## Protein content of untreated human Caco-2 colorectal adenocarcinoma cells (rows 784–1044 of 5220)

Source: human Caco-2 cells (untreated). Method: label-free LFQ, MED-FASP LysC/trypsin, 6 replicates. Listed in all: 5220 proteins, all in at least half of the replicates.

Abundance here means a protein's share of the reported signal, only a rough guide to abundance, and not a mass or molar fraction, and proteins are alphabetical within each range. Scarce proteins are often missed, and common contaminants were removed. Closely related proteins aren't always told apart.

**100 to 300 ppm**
4-aminobutyrate aminotransferase, mitochondrial (ABAT); ATP-binding cassette sub-family B member 6 (ABCB6); Iron-sulfur clusters transporter ABCB7, mitochondrial (ABCB7); Putative protein-lysine deacylase ABHD14B (ABHD14B); Acyl-CoA-binding domain-containing protein 5 (ACBD5); Acyl-coenzyme A thioesterase 9, mitochondrial (ACOT9); Malonate--CoA ligase ACSF3, mitochondrial (ACSF3); Fatty acid CoA ligase Acsl3 (ACSL3); Double-stranded RNA-specific adenosine deaminase (ADAR).
All-trans-retinol dehydrogenase [NAD(+)] ADH4 (ADH4); Mitochondrial inner membrane m-AAA protease component AFG3L2 (AFG3L2); S-adenosylhomocysteine hydrolase-like protein 1 (AHCYL1); Aminoacyl tRNA synthase complex-interacting multifunctional protein 1 (AIMP1); Ankyrin repeat and LEM domain-containing protein 2 (ANKLE2); AP-1 complex subunit mu-1 (AP1M1); AP-2 complex subunit alpha-1 (AP2A1); AP-3 complex subunit beta-1 (AP3B1); Acylamino-acid-releasing enzyme (APEH).
Amyloid beta precursor like protein 2 (APLP2); DCC-interacting protein 13-beta (APPL2); Brefeldin A-inhibited guanine nucleotide-exchange protein 2 (ARFGEF2); Rho GDP-dissociation inhibitor 1 (ARHGDIA); AT-rich interactive domain-containing protein 3A (ARID3A); Beta-arrestin-1 (ARRB1); Arylsulfatase L (ARSL); Acid ceramidase (ASAH1); ATPase family AAA domain-containing protein 3A (ATAD3A/ATAD3B).
Atlastin-3 (ATL3); ATP synthase peripheral stalk subunit d, mitochondrial (ATP5PD); Mitochondrial dicarboxylate carrier (B4DLN1); Branched-chain-amino-acid aminotransferase, mitochondrial (BCAT2); Bcl-2-associated transcription factor 1 (BCLAF1); Myc box-dependent-interacting protein 1 (BIN1); Basigin (BSG); Mitotic checkpoint protein BUB3 (BUB3); eIF5-mimic protein 2 (BZW1).
Complement component 1 Q subcomponent-binding protein, mitochondrial (C1QBP); Carbonic anhydrase 2 (CA2); Calcyclin-binding protein (CACYBP); F-actin-capping protein subunit alpha-1 (CAPZA1); Probable cysteine--tRNA ligase, mitochondrial (CARS2); Calpastatin (CAST); Copper chaperone for superoxide dismutase (CCS); Cadherin-related family member 2 (CDHR2); Centromere protein V (CENPV).
Cytoskeleton-associated protein 4 (CKAP4); Clathrin interactor 1 (CLINT1); Clarin-3 (CLRN3); Clathrin light chain B (CLTB); Clustered mitochondria protein homolog (CLUH); Cytosolic non-specific dipeptidase (CNDP2); Catechol O-methyltransferase (COMT); Coronin-1B (CORO1B); Cytochrome c oxidase subunit 4 isoform 1, mitochondrial (COX4I1).
Carboxypeptidase D (CPD); Oxygen-dependent coproporphyrinogen-III oxidase, mitochondrial (CPOX); Cleavage and polyadenylation specificity factor subunit 6 (CPSF6); Carnitine O-acetyltransferase (CRAT); Adapter molecule crk (CRK); Cullin-5 (CUL5); Cytochrome P450 2S1 (CYP2S1); Cytochrome P450 2W1 (CYP2W1); Dynactin subunit 2 (DCTN2).
D-dopachrome decarboxylase (DDT/DDTL); Probable ATP-dependent RNA helicase DDX23 (DDX23); ATP-dependent RNA helicase DDX3X (DDX3X); Probable ATP-dependent RNA helicase DDX46 (DDX46); Probable ATP-dependent RNA helicase DDX6 (DDX6); 2,4-dienoyl-CoA reductase [(3E)-enoyl-CoA-producing], mitochondrial (DECR1); Protein DEK (DEK); Dehydrogenase/reductase SDR family member 11 (DHRS11); ATP-dependent RNA helicase DHX15 (DHX15).
Dihydrolipoyl dehydrogenase, mitochondrial (DLD); Dynamin-1-like protein (DNM1L); Desmoglein-2 (DSG2); Dystonin (DST); Cytoplasmic dynein 1 intermediate chain 2 (DYNC1I2); Enhancer of mRNA-decapping protein 4 (EDC4); Eukaryotic translation initiation factor 2 subunit 2 (EIF2S2); Eukaryotic translation initiation factor 3 subunit B (EIF3B); Eukaryotic translation initiation factor 3 subunit D (EIF3D).
Eukaryotic translation initiation factor 4B (EIF4B); Eukaryotic translation initiation factor 4 gamma 2 (EIF4G2); Eukaryotic translation initiation factor 5 (EIF5); Eukaryotic translation initiation factor 6 (EIF6); Band 4.1-like protein 1 (EPB41L1); Endoplasmic reticulum aminopeptidase 1 (ERAP1); Endoplasmic reticulum-Golgi intermediate compartment protein 1 (ERGIC1); Enhancer of rudimentary homolog (ERH); Endoplasmic reticulum resident protein 44 (ERP44).
FAS-associated factor 2 (FAF2); Protein FAM162A (FAM162A); Fructose-1,6-bisphosphatase 1 (FBP1); Farnesyl pyrophosphate synthase (FDPS); Fibronectin (FN1); Far upstream element-binding protein 3 (FUBP3); GTPase-activating protein and VPS9 domain-containing protein 1 (GAPVD1); Trifunctional purine biosynthetic protein adenosine-3 (GART); Glutamine amidotransferase-like class 1 domain-containing protein 3, mitochondrial (GATD3).
1,4-alpha-glucan-branching enzyme (GBE1); Gamma-glutamyl hydrolase (GGH); Growth hormone-inducible transmembrane protein (GHITM); PDZ domain-containing protein GIPC2 (GIPC2); Guanine nucleotide-binding protein G(s) subunit alpha isoforms short (GNAS); Glucosamine-6-phosphate deaminase 1 (GNPDA1); Golgi reassembly-stacking protein 2 (GORASP2); Phospholipid hydroperoxide glutathione peroxidase GPX4 (GPX4); Glutathione S-transferase kappa 1 (GSTK1).
General transcription factor II-I (GTF2I); Histone H1.10 (H1-10); Histone H2A type 1-A (H2AC1/H2AX); Histone H2A.V (H2AZ2/H2AZ1); 40S ribosomal protein S15a (H3BN98); Hydroxyacylglutathione hydrolase, mitochondrial (HAGH); Vigilin (HDLBP); Heme-binding protein 1 (HEBP1); Beta-hexosaminidase subunit alpha (HEXA).
High mobility group protein B2 (HMGB2); Hydroxymethylglutaryl-CoA synthase, cytoplasmic (HMGCS1); Heterogeneous nuclear ribonucleoprotein A/B (HNRNPAB); Heterogeneous nuclear ribonucleoprotein U-like protein 1 (HNRNPUL1); Iron-sulfur cluster assembly factor IBA57, mitochondrial (IBA57); 2-hydroxyacyl-CoA lyase 2 (ILVBL); Importin-4 (IPO4); Importin-5 (IPO5); Importin-7 (IPO7).
Importin-9 (IPO9); Ladinin-1 (LAD1); Laminin subunit beta-3 (LAMB3); Cytosol aminopeptidase (LAP3); Delta(14)-sterol reductase LBR (LBR); Probable D-lactate dehydrogenase, mitochondrial (LDHD); Mitochondrial proton/calcium exchanger protein (LETM1); Lamin-B2 (LMNB2); Prolow-density lipoprotein receptor-related protein 1 (LRP1).
Dual specificity mitogen-activated protein kinase kinase 2 (MAP2K2); Mitochondrial antiviral-signaling protein (MAVS); Membrane-bound acylglycerophosphatidylinositol O-acyltransferase MBOAT7 (MBOAT7); Methylcrotonoyl-CoA carboxylase beta chain, mitochondrial (MCCC2); Diphosphomevalonate decarboxylase (MVD); Unconventional myosin-XVB (MYO15B); Unconventional myosin-XVIIIa (MYO18A); Unconventional myosin-Ib (MYO1B); NAD kinase 2, mitochondrial (NADK2).
Nuclear cap-binding protein subunit 1 (NCBP1); Nck-associated protein 1 (NCKAP1); Acyl carrier protein, mitochondrial (NDUFAB1); NADH dehydrogenase [ubiquinone] 1 beta subcomplex subunit 10 (NDUFB10); NADH dehydrogenase [ubiquinone] iron-sulfur protein 2, mitochondrial (NDUFS2); NADH dehydrogenase [ubiquinone] flavoprotein 1, mitochondrial (NDUFV1); Cysteine desulfurase (NFS1); Deaminated glutathione amidase (NIT1); Glycylpeptide N-tetradecanoyltransferase 1 (NMT1).
NPC intracellular cholesterol transporter 2 (NPC2); Nuclear receptor-binding protein (NRBP1); Nuclear pore complex protein Nup205 (NUP205); Nuclear pore complex protein Nup93 (NUP93); Nuclear pore complex protein Nup98-Nup96 (NUP98); Opioid growth factor receptor (OGFR); Dynamin-like GTPase OPA1, mitochondrial (OPA1); Prolyl 4-hydroxylase subunit alpha-2 (P4HA2); Serine/threonine-protein kinase PAK 2 (PAK2).
Programmed cell death protein 10 (PDCD10); PDZ and LIM domain protein 2 (PDLIM2); Pyridoxal-dependent decarboxylase domain-containing protein 1 (PDXDC1); Chronophin (PDXP); Proline-, glutamic acid- and leucine-rich protein 1 (PELP1); Membrane-associated progesterone receptor component 2 (PGRMC2); Pyruvate kinase PKLR (PKLR); Plastin-1 (PLS1); Pinin (PNN).
Protein POF1B (POF1B); Serum paraoxonase/arylesterase 2 (PON2); NADPH--cytochrome P450 reductase (POR); Phosphopantothenate--cysteine ligase (PPCS); Peptidyl-prolyl cis-trans isomerase D (PPID); Serine/threonine-protein phosphatase 2A catalytic subunit beta isoform (PPP2CB); Lysosomal Pro-X carboxypeptidase (PRCP); 5'-AMP-activated protein kinase catalytic subunit alpha-1 (PRKAA1); Protein arginine N-methyltransferase 5 (PRMT5).
Protein PRRC2C (PRRC2C); Proteasome subunit beta type-6 (PSMB6); Proteasome subunit beta type-7 (PSMB7); 26S proteasome regulatory subunit 4 (PSMC1); 26S proteasome regulatory subunit 6A (PSMC3); 26S proteasome regulatory subunit 6B (PSMC4); 26S proteasome non-ATPase regulatory subunit 12 (PSMD12); 26S proteasome non-ATPase regulatory subunit 4 (PSMD4); 26S proteasome non-ATPase regulatory subunit 6 (PSMD6).
N-acetyltaurine hydrolase (PTER); Prostaglandin E synthase 3 (PTGES3); Receptor-type tyrosine-protein phosphatase F (PTPRF); Pyrroline-5-carboxylate reductase 2 (PYCR2); Glycogen phosphorylase, brain form (PYGB); UV excision repair protein RAD23 homolog A (RAD23A); Ran GTPase-activating protein 1 (RANGAP1); Large ribosomal subunit protein uL16 (RPL10); Large ribosomal subunit protein uL14 (RPL23).
Large ribosomal subunit protein eL24 (RPL24); Large ribosomal subunit protein eL28 (RPL28); Large ribosomal subunit protein eL31 (RPL31); Large ribosomal subunit protein eL33 (RPL35A); Large ribosomal subunit protein eL36 (RPL36); Regulation of nuclear pre-mRNA domain-containing protein 1B (RPRD1B); Small ribosomal subunit protein eS10 (RPS10/RPS10P5); Small ribosomal subunit protein uS19 (RPS15); Small ribosomal subunit protein uS8 (RPS15A).
Small ribosomal subunit protein eS17 (RPS17); RuvB-like 1 (RUVBL1); Protein S100-A10 (S100A10); Specifically androgen-regulated gene protein (SARG); SAP domain-containing ribonucleoprotein (SARNP); Serine--tRNA ligase, cytoplasmic (SARS1); Septin-11 (SEPTIN11); Septin-2 (SEPTIN2); Splicing factor 1 (SF1).
Sphingosine-1-phosphate lyase 1 (SGPL1); Shootin-1 (SHTN1); Sialate O-acetylesterase (SIAE); Solute carrier family 2, facilitated glucose transporter member 1 (SLC2A1); Solute carrier family 2, facilitated glucose transporter member 3 (SLC2A3/SLC2A14); Solute carrier organic anion transporter family member 2B1 (SLCO2B1); Structural maintenance of chromosomes protein 1A (SMC1A); Structural maintenance of chromosomes protein 3 (SMC3); Small nuclear ribonucleoprotein-associated proteins B and B' (SNRPB/SNRPN).
Sorting nexin-1 (SNX1); Sorting nexin-5 (SNX5); Protein SON (SON); SPATS2-like protein (SPATS2L); Signal recognition particle receptor subunit beta (SRPRB); Serine/arginine-rich splicing factor 6 (SRSF6); Serine/arginine-rich splicing factor 7 (SRSF7); Single-stranded DNA-binding protein, mitochondrial (SSBP1); FACT complex subunit SSRP1 (SSRP1).
Protein SGT1 homolog (SUGT1); Transcription elongation factor SPT5 (SUPT5H); Heterogeneous nuclear ribonucleoprotein Q (SYNCRIP); Transforming acidic coiled-coil-containing protein 2 (TACC2); TATA-binding protein-associated factor 2N (TAF15); Tyrosyl-DNA phosphodiesterase 2 (TDP2); Mitochondrial import inner membrane translocase subunit TIM44 (TIMM44); TIP41-like protein (TIPRL); Transmembrane emp24 domain-containing protein 10 (TMED10).
Transmembrane protein 126A (TMEM126A); Transmembrane protein 256 (TMEM256); Thiol S-methyltransferase TMT1A (TMT1A); Thiol S-methyltransferase TMT1B (TMT1B); Mitochondrial import receptor subunit TOM70 (TOMM70); Tripeptidyl-peptidase 2 (TPP2); Translocating chain-associated membrane protein 1 (TRAM1); Thioredoxin domain-containing protein 12 (TXNDC12); Thioredoxin domain-containing protein 5 (TXNDC5).
UDP-N-acetylhexosamine pyrophosphorylase-like protein 1 (UAP1L1); Ubiquitin-conjugating enzyme E2 D3 (UBE2D3/UBE2D2); Ubiquitin-conjugating enzyme E2 L3 (UBE2L3); Ubiquitin conjugation factor E4 A (UBE4A); E3 UFM1-protein ligase 1 (UFL1); Regulator of nonsense transcripts 1 (UPF1); Valine--tRNA ligase (VARS1); Vacuolar protein sorting-associated protein 26A (VPS26A); Vacuolar protein sorting-associated protein VTA1 homolog (VTA1).